**Danio rerio ano10, Anoctamin-10 [Q4V8U5]**

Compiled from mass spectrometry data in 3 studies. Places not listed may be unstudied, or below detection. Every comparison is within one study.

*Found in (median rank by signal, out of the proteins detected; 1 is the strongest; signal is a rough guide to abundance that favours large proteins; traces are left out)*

- PAC2 cells: rank 2300 of 6400 (1 study)
- larva: rank 2800 of 6000 (1 study)
- larval trunk: rank 3500 of 6800 (1 study)